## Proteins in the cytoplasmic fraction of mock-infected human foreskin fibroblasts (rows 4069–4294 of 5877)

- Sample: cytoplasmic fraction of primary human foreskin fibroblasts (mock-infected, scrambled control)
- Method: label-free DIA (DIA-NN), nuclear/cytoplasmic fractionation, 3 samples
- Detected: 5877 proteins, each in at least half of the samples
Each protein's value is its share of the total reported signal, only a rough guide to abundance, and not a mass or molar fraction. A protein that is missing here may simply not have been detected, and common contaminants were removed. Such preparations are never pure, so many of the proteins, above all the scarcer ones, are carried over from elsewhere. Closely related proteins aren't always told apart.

Pre-B-cell leukemia transcription factor 1 (PBX1): 21 ppm, known location: nucleus; Nucleoporin Nup43 (NUP43): 21 ppm, known location: chromosome and centromere; cGMP-specific 3',5'-cyclic phosphodiesterase (PDE5A): 21 ppm; Katanin p80 WD40 repeat-containing subunit B1 (KATNB1): 21 ppm, known location: cytoplasm and cytoskeleton; SLIT-ROBO Rho GTPase-activating protein 2 (SRGAP2): 21 ppm, known location: cell membrane and cell projection; Arf-GAP with SH3 domain, ANK repeat and PH domain-containing protein 2 (ASAP2): 21 ppm, known location: cytoplasm and Golgi; Serine/threonine-protein kinase N1 (PKN1): 21 ppm, known location: cytoplasm and nucleus; Phosphatidylinositol 4-kinase type 2-beta (PI4K2B): 21 ppm, known location: cytoplasm and cytosol; EMILIN-1 (EMILIN1): 21 ppm, known location: secreted and extracellular space; NEDD8 ultimate buster 1 (NUB1): 21 ppm, known location: nucleus; Ubiquilin-4 (UBQLN4): 21 ppm, known location: nucleus and cytoplasm; Tetraspanin-31 (TSPAN31): 21 ppm, known location: membrane; Transcription factor E3 (TFE3): 21 ppm, known location: cytoplasm and cytosol; Very-long-chain (3R)-3-hydroxyacyl-CoA dehydratase 4 (HACD4): 21 ppm, known location: endoplasmic reticulum; LysM and putative peptidoglycan-binding domain-containing protein 2 (LYSMD2): 21 ppm; Tetraspanin-9 (TSPAN9): 21 ppm, known location: membrane; Periodic tryptophan protein 2 homolog (PWP2): 21 ppm, known location: nucleus and nucleolus; D-glutamate cyclase, mitochondrial (DGLUCY): 21 ppm, known location: mitochondrion; Ribosomal protein S6 kinase delta-1 (RPS6KC1): 21 ppm, known location: cytoplasm and membrane; Soluble calcium-activated nucleotidase 1 (CANT1): 21 ppm, known location: endoplasmic reticulum and Golgi.
Large ribosomal subunit protein bL32m (MRPL32): 20 ppm, known location: mitochondrion; Fibrillin-1 (FBN1): 20 ppm, known location: secreted and extracellular space; Threonine--tRNA ligase, mitochondrial (TARS2): 20 ppm, known location: mitochondrion; Synaptopodin-2 (SYNPO2): 20 ppm, known location: nucleus and cytoplasm; Mitochondrial Rho GTPase 1 (RHOT1): 20 ppm, known location: mitochondrion; Myotubularin-related protein 5 (SBF1): 20 ppm, known location: cytoplasm and perinuclear region; Serine/arginine repetitive matrix protein 1 (SRRM1): 20 ppm, known location: nucleus; DISP complex protein LRCH3 (LRCH3): 20 ppm, known location: cytoplasm; Protein MIX23 (MIX23): 20 ppm; NADH-ubiquinone oxidoreductase chain 2 (MT-ND2): 20 ppm, known location: mitochondrion; ETS domain-containing transcription factor ERF (ERF): 20 ppm, known location: nucleus; tRNA-dihydrouridine(20) synthase [NAD(P)+]-like (DUS2): 20 ppm, known location: cytoplasm and endoplasmic reticulum; SLC35A4 upstream open reading frame protein (SLC35A4): 20 ppm, known location: mitochondrion; Mitogen-activated protein kinase kinase kinase 3 (MAP3K3/MAP3K2): 20 ppm; Bcl2-associated agonist of cell death (BAD): 20 ppm, known location: mitochondrion and cytoplasm; Tyrosine-protein kinase Yes (YES1): 20 ppm, known location: cell membrane and cytoplasm; TP53-binding protein 1 (TP53BP1): 20 ppm, known location: nucleus and chromosome; RRP12-like protein (RRP12): 20 ppm, known location: nucleus and nucleolus; Kinetochore-associated protein 1 (KNTC1): 20 ppm, known location: cytoplasm and nucleus; Mitochondrial potassium channel (CCDC51): 20 ppm, known location: mitochondrion.
Plasma membrane calcium-transporting ATPase 2 (ATP2B2): 20 ppm, known location: cell membrane and synapse; Motile sperm domain-containing protein 1 (MOSPD1): 20 ppm, known location: endoplasmic reticulum and Golgi; Transmembrane protein 208 (TMEM208): 20 ppm, known location: endoplasmic reticulum; E3 ubiquitin-protein ligase BRE1B (RNF40): 20 ppm, known location: nucleus; Mortality factor 4-like protein 1 (MORF4L1): 20 ppm, known location: nucleus; Protein IMPACT (IMPACT): 20 ppm, known location: cytoplasm; Protein arginine methyltransferase NDUFAF7, mitochondrial (NDUFAF7): 20 ppm, known location: mitochondrion; Interferon regulatory factor 2-binding protein 1 (IRF2BP1): 20 ppm, known location: nucleus; F-box/LRR-repeat protein 18 (FBXL18): 20 ppm; General transcription factor 3C polypeptide 5 (GTF3C5): 20 ppm, known location: nucleus; Dihydrofolate reductase (DHFR): 20 ppm, known location: mitochondrion and cytoplasm; Protein kinase C epsilon type (PRKCE): 20 ppm, known location: cytoplasm and cytoskeleton; SR-related and CTD-associated factor 8 (SCAF8): 20 ppm, known location: nucleus; Protein LSM14 homolog B (LSM14B): 20 ppm, known location: cytoplasm and cytoplasmic ribonucleoprotein granule; A-kinase anchor protein 13 (AKAP13): 20 ppm, known location: cytoplasm and cytosol; Double-strand-break repair protein rad21 homolog (RAD21): 20 ppm, known location: nucleus and chromosome; Ectonucleotide pyrophosphatase/phosphodiesterase family member 1 (ENPP1): 20 ppm, known location: cell membrane and basolateral cell membrane; NAD-dependent protein deacetylase sirtuin-2 (SIRT2): 20 ppm, known location: nucleus and cytoplasm; Phospholipid scramblase 4 (PLSCR4): 20 ppm, known location: cell membrane and nucleus; RNA-binding protein 15 (RBM15): 20 ppm, known location: nucleus and nucleoplasm.
Sodium/calcium exchanger 1 (SLC8A1): 20 ppm, known location: cell membrane; Zinc finger FYVE domain-containing protein 26 (ZFYVE26): 20 ppm, known location: cytoplasm and cytoskeleton; Glypican-1 (GPC1): 20 ppm, known location: cell membrane and endosome; Protein misato homolog 1 (MSTO1): 20 ppm, known location: mitochondrion and cytoplasm; NADH dehydrogenase [ubiquinone] 1 beta subcomplex subunit 7 (NDUFB7): 20 ppm, known location: mitochondrion; TSC22 domain family protein 2 (TSC22D2): 20 ppm; Guanylate-binding protein 2 (GBP2): 20 ppm, known location: cytoplasmic vesicle membrane and Golgi; WD repeat-containing protein 37 (WDR37): 20 ppm, known location: cytoplasm and nucleus; U2 small nuclear ribonucleoprotein B'' (SNRPB2): 20 ppm, known location: nucleus; Nucleotidyltransferase MB21D2 (MB21D2): 20 ppm; Dual E2 ubiquitin-conjugating enzyme/E3 ubiquitin-protein ligase BIRC6 (BIRC6): 20 ppm, known location: Golgi and endosome; Death domain-containing protein CRADD (CRADD): 20 ppm, known location: cytoplasm and nucleus; Novel acetylcholine receptor chaperone (TMEM35A): 20 ppm, known location: peroxisome and cytoplasmic vesicle; Serine/threonine-protein phosphatase 2A 56 kDa regulatory subunit gamma isoform (PPP2R5C): 20 ppm, known location: nucleus and chromosome; Kelch-like ECH-associated protein 1 (KEAP1): 20 ppm, known location: cytoplasm and nucleus; CCAAT/enhancer-binding protein delta (CEBPD): 20 ppm, known location: nucleus; Methylsterol monooxygenase 1 (MSMO1): 20 ppm, known location: endoplasmic reticulum; Syntaxin-16 (STX16): 20 ppm, known location: Golgi and cytoplasm; Peptidylprolyl isomerase domain and WD repeat-containing protein 1 (PPWD1): 20 ppm, known location: nucleus; YTH domain-containing family protein 1 (YTHDF1): 20 ppm, known location: cytoplasm and p-body.
Cyclin-dependent kinase 4 inhibitor C (CDKN2C): 20 ppm, detected in 2 of 3; Phosphatidylinositol 4-phosphate 5-kinase type-1 alpha (PIP5K1A): 20 ppm, known location: cell membrane and cytoplasm; Thymocyte nuclear protein 1 (THYN1): 20 ppm, known location: nucleus; Ras-specific guanine nucleotide-releasing factor RalGPS2 (RALGPS2): 20 ppm, known location: cytoplasm and cell membrane; Lambda-crystallin homolog (CRYL1): 20 ppm, known location: cytoplasm; Protein lin-7 homolog A (LIN7A/LIN7C): 20 ppm, known location: cell membrane and basolateral cell membrane; Ubiquitin-associated and SH3 domain-containing protein A (UBASH3A): 20 ppm, known location: cytoplasm and nucleus; TBC1 domain family member 10A (TBC1D10A): 20 ppm, known location: cell projection and microvillus; Elongator complex protein 5 (ELP5): 20 ppm, known location: nucleus and cytoplasm; Casein kinase I isoform delta (CSNK1D): 20 ppm, known location: cytoplasm and nucleus; FAS-associated death domain protein (FADD): 20 ppm, known location: cytoplasm; Epididymis-specific alpha-mannosidase (MAN2B2): 20 ppm, known location: secreted; Programmed cell death protein 2-like (PDCD2L): 20 ppm; Metastasis-associated protein MTA2 (MTA2): 20 ppm, known location: nucleus; Selenocysteine lyase (SCLY): 20 ppm, known location: cytoplasm and cytosol; Melanoma inhibitory activity protein 2 (MIA2): 20 ppm, known location: endoplasmic reticulum; Galactocerebrosidase (GALC): 20 ppm, known location: lysosome; Multiple myeloma tumor-associated protein 2 (MMTAG2): 20 ppm; Diacylglycerol lipase-beta (DAGLB): 20 ppm, known location: cell membrane; Ribosomal biogenesis factor (RBIS): 20 ppm, known location: nucleus and nucleolus.
Torsin-2A (TOR2A): 20 ppm, known location: endoplasmic reticulum; Nibrin (NBN): 20 ppm, known location: nucleus and chromosome; Low-density lipoprotein receptor-related protein 10 (LRP10): 20 ppm, known location: membrane and coated pit; Armadillo-like helical domain-containing protein 3 (ARMH3): 20 ppm, known location: Golgi and cytoplasm; Glioma pathogenesis-related protein 1 (GLIPR1): 20 ppm, known location: membrane; Telomerase RNA component interacting RNase (TRIR): 20 ppm; LIM domain kinase 1 (LIMK1): 20 ppm, known location: cytoplasm and nucleus; Mitochondrial glutathione transporter SLC25A40 (SLC25A40): 20 ppm, known location: mitochondrion; Delta(14)-sterol reductase TM7SF2 (TM7SF2): 20 ppm, known location: microsome membrane and endoplasmic reticulum; Pre-mRNA-splicing factor ATP-dependent RNA helicase DHX16 (DHX16): 20 ppm, known location: nucleus and nucleoplasm; Coordinator of PRMT5 and differentiation stimulator (COPRS): 20 ppm, known location: nucleus; Nesprin-3 (SYNE3): 20 ppm, known location: nucleus and rough endoplasmic reticulum; AP-1 complex subunit gamma-like 2 (AP1G2): 20 ppm, known location: Golgi and cytoplasmic vesicle membrane; Large ribosomal subunit protein mL53 (MRPL53): 20 ppm, known location: mitochondrion; Autophagy-related protein 13 (ATG13): 20 ppm, known location: cytoplasm and cytosol; Exosome RNA helicase MTR4 (MTREX): 20 ppm, known location: nucleus and nucleoplasm; Cyclin-K (CCNK): 20 ppm, known location: nucleus; Isobutyryl-CoA dehydrogenase, mitochondrial (ACAD8): 20 ppm, known location: mitochondrion; DNA-binding protein inhibitor ID-1 (ID1): 20 ppm, known location: cytoplasm and nucleus; E3 ubiquitin-protein ligase UBR2 (UBR2): 20 ppm, known location: nucleus and chromosome.
NFATC2-interacting protein (NFATC2IP): 19 ppm, known location: nucleus and cytoplasm; Protein O-linked-mannose beta-1,2-N-acetylglucosaminyltransferase 1 (POMGNT1): 19 ppm, known location: Golgi; E3 ubiquitin-protein ligase TRIM38 (TRIM38): 19 ppm, known location: cytoplasm; Solute carrier family 41 member 3 (SLC41A3): 19 ppm, known location: mitochondrion; Sodium-coupled neutral amino acid symporter 1 (SLC38A1): 19 ppm, known location: cell membrane; Caspase-6 (CASP6): 19 ppm, known location: cytoplasm and nucleus; Rab proteins geranylgeranyltransferase component A 1 (CHM): 19 ppm, known location: cytoplasm and cytosol; Tyrosine-protein phosphatase non-receptor type 2 (PTPN2): 19 ppm, known location: endoplasmic reticulum and nucleus; Beta-glucuronidase (GUSB): 19 ppm, known location: lysosome; Ubiquitin-conjugating enzyme E2 J1 (UBE2J1): 19 ppm, known location: endoplasmic reticulum; E3 SUMO-protein ligase RanBP2 (RANBP2): 19 ppm, known location: nucleus and nuclear pore complex; Probable ATP-dependent RNA helicase DDX23 (DDX23): 19 ppm, known location: nucleus and chromosome; Ragulator complex protein LAMTOR4 (LAMTOR4): 19 ppm, known location: lysosome; Ankyrin repeat and MYND domain-containing protein 2 (ANKMY2): 19 ppm, known location: cell projection and cilium; Ganglioside-induced differentiation-associated protein 2 (GDAP2): 19 ppm; Beta-adrenergic receptor kinase 1 (GRK2): 19 ppm, known location: cytoplasm and cell membrane; Lysosomal-trafficking regulator (LYST): 19 ppm, known location: cytoplasm; Structural maintenance of chromosomes flexible hinge domain-containing protein 1 (SMCHD1): 19 ppm, known location: chromosome; Abscission/NoCut checkpoint regulator (ZFYVE19): 19 ppm, known location: cytoplasm and cytoskeleton; Splicing factor, suppressor of white-apricot homolog (SFSWAP): 19 ppm, known location: nucleus.
Transducin-like enhancer protein 3 (TLE3): 19 ppm, known location: nucleus; Cell division cycle protein 23 homolog (CDC23): 19 ppm; Nucleolar protein 9 (NOP9): 19 ppm; GTPase Era, mitochondrial (ERAL1): 19 ppm, known location: mitochondrion; Lysyl oxidase homolog 3 (LOXL3): 19 ppm, known location: secreted and extracellular space; Pescadillo homolog (PES1): 19 ppm, known location: nucleus and nucleolus; RAB7A-interacting MON1-CCZ1 complex subunit 1 (RIMOC1): 19 ppm, known location: cytoplasm and cytosol; Serine/threonine-protein kinase RIO2 (RIOK2): 19 ppm, known location: cytoplasm; Peroxisomal biogenesis factor 3 (PEX3): 19 ppm, known location: peroxisome; Cytochrome P450 20A1 (CYP20A1): 19 ppm, known location: membrane; Melanophilin (MLPH): 19 ppm, known location: cytoplasm; Methylmalonic aciduria type A protein, mitochondrial (MMAA): 19 ppm, known location: mitochondrion and cytoplasm; Terminal uridylyltransferase 7 (TUT7): 19 ppm, known location: cytoplasm; Cytochrome c oxidase subunit 7A1, mitochondrial (COX7A1): 19 ppm, known location: mitochondrion; Bifunctional polynucleotide phosphatase/kinase (PNKP): 19 ppm, known location: nucleus and chromosome; RNA-binding protein 33 (RBM33): 19 ppm, known location: nucleus and cytoplasm; BMP-2-inducible protein kinase (BMP2K): 19 ppm, known location: nucleus; T-cell immunomodulatory protein (ITFG1): 19 ppm, known location: secreted and membrane; Malonyl-CoA-acyl carrier protein transacylase, mitochondrial (MCAT): 19 ppm, known location: mitochondrion; LHFPL tetraspan subfamily member 2 protein (LHFPL2): 19 ppm, known location: membrane.
Mediator of RNA polymerase II transcription subunit 25 (MED25): 19 ppm, detected in 2 of 3, known location: nucleus; Presenilin-associated rhomboid-like protein, mitochondrial (PARL): 19 ppm, known location: mitochondrion and nucleus; Glomulin (GLMN): 19 ppm; RNA-binding protein 14 (RBM14): 19 ppm, known location: nucleus and nucleolus; Nuclear receptor 2C2-associated protein (NR2C2AP): 19 ppm, known location: nucleus; Polyprenal reductase (SRD5A3): 19 ppm, known location: endoplasmic reticulum; Deoxycytidine kinase (DCK): 19 ppm, known location: nucleus; Acyl-CoA-binding domain-containing protein 6 (ACBD6): 19 ppm, known location: cytoplasm and nucleus; Mitofusin-1 (MFN1): 19 ppm, known location: mitochondrion and cytoplasm; Serine incorporator 1 (SERINC1): 19 ppm, known location: endoplasmic reticulum; MICAL-like protein 1 (MICALL1): 19 ppm, known location: recycling endosome membrane and late endosome membrane; Protein HTATIP2 (HTATIP2): 19 ppm, known location: cytoplasm; 1-phosphatidylinositol 4,5-bisphosphate phosphodiesterase beta-1 (PLCB1): 19 ppm, known location: nucleus and cytoplasm; Fibulin-2 (FBLN2): 19 ppm, known location: secreted and extracellular space; Syntaxin-6 (STX6): 19 ppm, known location: Golgi and recycling endosome membrane; UPF0415 protein C7orf25 (C7orf25): 19 ppm; Phospholipid phosphatase 1 (PLPP1): 19 ppm, known location: cell membrane and apical cell membrane; Chromodomain-helicase-DNA-binding protein 1 (CHD1): 19 ppm, detected in 2 of 3, known location: nucleus and cytoplasm; Spastin (SPAST): 19 ppm, known location: membrane and endoplasmic reticulum; GDP-fucose protein O-fucosyltransferase 4 (FUT11): 19 ppm, known location: endoplasmic reticulum.
Oxysterol-binding protein-related protein 11 (OSBPL11): 19 ppm, known location: late endosome membrane and Golgi; Transcription factor JunD (JUND): 19 ppm, known location: nucleus; Rho GTPase-activating protein 10 (ARHGAP10): 19 ppm, known location: cytoplasm and perinuclear region; Nucleolar protein 16 (NOP16): 19 ppm, known location: nucleus and nucleolus; Ubiquinol-cytochrome c reductase complex assembly factor 2 (UQCC2): 19 ppm, known location: mitochondrion; ATPase family gene 2 protein homolog B (AFG2B): 19 ppm, known location: cytoplasm and cytoskeleton; Uncharacterized protein KIAA1143 (KIAA1143): 19 ppm; Inositol 1,4,5-trisphosphate receptor-interacting protein (ITPRIP): 19 ppm, known location: cell membrane and nucleus; Protein RUFY3 (RUFY3): 19 ppm, known location: cytoplasm and endomembrane system; Dual specificity protein phosphatase 23 (DUSP23): 19 ppm, known location: cytoplasm and cytosol; tRNA (32-2'-O)-methyltransferase regulator THADA (THADA): 19 ppm; Zinc finger CCCH-type antiviral protein 1-like (ZC3HAV1L): 19 ppm; Collagen alpha-5(VI) chain (COL6A5): 19 ppm, detected in 2 of 3, known location: secreted and extracellular space; Nucleotide exchange factor SIL1 (SIL1): 19 ppm, known location: endoplasmic reticulum; BLOC-2 complex member HPS5 (HPS5): 19 ppm, known location: cytoplasm and cytosol; Brefeldin A-inhibited guanine nucleotide-exchange protein 2 (ARFGEF2): 19 ppm, known location: cytoplasm and membrane; Caspase-8 (CASP8): 18 ppm, known location: cytoplasm and nucleus; Splicing regulatory glutamine/lysine-rich protein 1 (SREK1): 18 ppm, known location: nucleus; Glutamyl-tRNA(Gln) amidotransferase subunit C, mitochondrial (GATC): 18 ppm, known location: mitochondrion; Serine/threonine-protein phosphatase 4 regulatory subunit 3A (PPP4R3A): 18 ppm, known location: cytoplasm and cytoskeleton.
Protein Churchill (CHURC1): 18 ppm; Exosome complex component RRP42 (EXOSC7): 18 ppm, known location: nucleus and nucleolus; Cytochrome c oxidase assembly factor 6 homolog (COA6): 18 ppm, known location: mitochondrion; Frizzled-2 (FZD2): 18 ppm, known location: membrane and cell membrane; Histone deacetylase 1 (HDAC1): 18 ppm, known location: nucleus; Choline dehydrogenase, mitochondrial (CHDH): 18 ppm, known location: mitochondrion; RNA cytidine acetyltransferase (NAT10): 18 ppm, known location: nucleus and nucleolus; Golgi phosphoprotein 3-like (GOLPH3L): 18 ppm, known location: Golgi; Protein SDA1 homolog (SDAD1): 18 ppm, detected in 2 of 3, known location: nucleus and nucleolus; Glutamyl-tRNA(Gln) amidotransferase subunit B, mitochondrial (GATB): 18 ppm, known location: mitochondrion; CDGSH iron-sulfur domain-containing protein 3, mitochondrial (CISD3): 18 ppm, known location: mitochondrion; Nucleoprotein TPR (TPR): 18 ppm, known location: nucleus and nuclear pore complex; Plasma protease C1 inhibitor (SERPING1): 18 ppm, known location: secreted; Scaffold attachment factor B1 (SAFB): 18 ppm, known location: nucleus; Methyltransferase-like 26 (METTL26): 18 ppm; Serum response factor-binding protein 1 (SRFBP1): 18 ppm, known location: cytoplasm and perinuclear region; Alpha-galactosidase A (GLA): 18 ppm, known location: lysosome; StAR-related lipid transfer protein 7, mitochondrial (STARD7): 18 ppm, known location: mitochondrion; Mitogen-activated protein kinase 7 (MAPK7): 18 ppm, known location: cytoplasm and nucleus; THO complex subunit 2 (THOC2): 18 ppm, known location: nucleus and cytoplasm.
RNA-binding protein 6 (RBM6): 18 ppm, known location: nucleus; Syndecan-2 (SDC2): 18 ppm, detected in 2 of 3, known location: membrane; ADP-ribosylation factor-binding protein GGA3 (GGA3): 18 ppm, known location: Golgi and endosome membrane; Long-chain fatty acid transport protein 3 (SLC27A3): 18 ppm, known location: mitochondrion; Putative hydroxypyruvate isomerase (HYI): 18 ppm; Serine/threonine-protein kinase 3 (STK3): 18 ppm, known location: cytoplasm and nucleus.